## Pseudomonas aeruginosa PA0078 OmpA-like domain-containing protein

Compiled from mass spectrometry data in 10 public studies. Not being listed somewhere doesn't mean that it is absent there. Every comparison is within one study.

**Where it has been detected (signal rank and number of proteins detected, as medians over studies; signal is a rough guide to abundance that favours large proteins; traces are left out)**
- cultured cells (Pseudomonas aeruginosa with Pseudomonas phage WCHPA-P1) — #970 of 3400 (1 study)
- cultured cells (Pseudomonas aeruginosa with Pseudomonas phage phiKZ) — #1300 of 3000 (2 studies, 1200 to 1400)
- cultured cells — #1400 of 3300 (7 studies, 840 to 1800)
- intracellular in epithelial cells (Pseudomonas aeruginosa with Homo sapiens) — #2800 of 4200 (1 study)

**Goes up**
- carbenicillin (4 h) vs untreated 4 h control [Pseudomonas aeruginosa clinical isolate LESB58 grown in cation-adjusted Mueller-Hinton broth]: 7.3x (n=4)

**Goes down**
- oxaborole-resistant mutant 5 vs wild type [Pseudomonas aeruginosa cultured in LB medium to early stationary phase]: 1.7x (n=4)
- oxaborole-resistant mutant 7 vs wild type [Pseudomonas aeruginosa cultured in LB medium to early stationary phase]: 1.9x (n=4)
- oxaborole-resistant mutant 10 vs wild type [Pseudomonas aeruginosa cultured in LB medium to early stationary phase]: 1.8x (n=4)
- oxaborole-resistant mutant 11 vs wild type [Pseudomonas aeruginosa cultured in LB medium to early stationary phase]: 2.2x (n=4)

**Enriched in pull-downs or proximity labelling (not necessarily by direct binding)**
- heme probe IW39 vs DMSO, cells grown in minimal medium [probe-labelled, biotin-enriched proteins from Pseudomonas aeruginosa PAO1 cells]: 2.1x (n=4)